## DHC15 (Flagellar outer arm dynein heavy chain gamma___(1 of 1) PTHR10676//PTHR10676:SF35 - DYNEIN HEAVY CHAIN FAMILY PROTEIN // SUBFAMILY NOT NAMED) in Chlamydomonas reinhardtii [CHLRE_11g476050v5]

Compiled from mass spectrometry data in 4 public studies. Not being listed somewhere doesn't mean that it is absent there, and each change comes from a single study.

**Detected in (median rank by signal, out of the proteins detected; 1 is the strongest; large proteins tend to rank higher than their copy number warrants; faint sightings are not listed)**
• cultured cells  rank 1700 of 2800 (3 studies, 790 to 2000)

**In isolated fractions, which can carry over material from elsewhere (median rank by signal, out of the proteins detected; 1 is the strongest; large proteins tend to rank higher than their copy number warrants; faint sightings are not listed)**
• cilia  rank 35 of 940 (1 study)

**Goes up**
• high light for 24 h vs normal light — Chlamydomonas reinhardtii cells grown photoautotrophically in TP medium (strains CC-124, CC-125 and CC-4375 IFT46::YFP) — 3.3x (n=12)